## Gallus gallus MDH2 – Malate dehydrogenase

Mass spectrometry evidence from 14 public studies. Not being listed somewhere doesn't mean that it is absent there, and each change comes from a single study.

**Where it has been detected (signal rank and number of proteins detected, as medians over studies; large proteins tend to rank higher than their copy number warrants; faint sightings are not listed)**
- midbrain [#20 of 5800 (1 study)]
- liver [#33 of 3300 (2 studies, 17 to 49)]
- brain [#57 of 6300 (1 study)]
- bursa of Fabricius (Gallus gallus with Reticuloendotheliosis virus) [#57 of 5600 (1 study)]
- DT40 cells [#58 of 5100 (2 studies, 51 to 64)]
- chondrogenic micromass culture [#140 of 5900 (1 study)]
- breast muscle [#64 of 840 (2 studies, 49 to 78)]
- skeletal muscle [#86 of 1000 (1 study)]
- embryonic fibroblasts [#140 of 2300 (1 study)]
- blood plasma [#440 of 660 (1 study)]

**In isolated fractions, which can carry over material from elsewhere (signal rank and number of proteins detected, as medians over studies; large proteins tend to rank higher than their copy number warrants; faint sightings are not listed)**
- pectoralis major muscle, sarcoplasmic reticulum [#55 of 1700 (1 study)]
- DT40 cells, chromatin [#1100 of 4200 (1 study)]

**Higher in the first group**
- chondrogenic micromass cultures from chicken embryonic limb bud chondroprogenitor cells; day 15 vs day 1 of chondrogenic culture: 2.3-fold (n=3)
- chondrogenic micromass cultures from chicken embryonic limb bud chondroprogenitor cells; day 6 vs day 1 of chondrogenic culture: 1.7-fold (n=3)

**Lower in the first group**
- blood plasma of Ross 308 broiler chickens; resilient vs susceptible birds, 48 h after H7N1 HPAIV infection: quantified only in susceptible 48 h (n=2)

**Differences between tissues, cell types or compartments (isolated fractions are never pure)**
- Gallus gallus embryo cells; migrasomes (trypsin) vs cell body: 2.1-fold higher (n=2)